## Zinc finger protein 112 (ZNF112) in Homo sapiens [Q9UJU3]

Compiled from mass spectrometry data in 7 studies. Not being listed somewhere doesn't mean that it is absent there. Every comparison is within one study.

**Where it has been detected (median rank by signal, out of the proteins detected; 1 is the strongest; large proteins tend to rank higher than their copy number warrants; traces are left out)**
KM12SM cells	rank 2300 of 6700 (1 study)
KM12C cells	rank 2400 of 6800 (1 study)
Merkel cell carcinoma xenograft tumor (Homo sapiens with Mus musculus)	rank 3200 of 11000 (1 study)
SW620 cells	rank 2500 of 6800 (1 study)
HEK293T cells	rank 4300 of 7400 (1 study)
D283 Med cells	rank 6300 of 9600 (1 study)

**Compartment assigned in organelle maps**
nucleus	NCI-H1975 cells

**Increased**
gefitinib (48 h) vs untreated, both with control siRNA — human A431 epidermoid carcinoma cells — 1.3x (n=3)
LPS (24 h) vs untreated — differentiated polarized monolayers of human ARPE-19 cells — 1.3x (n=3)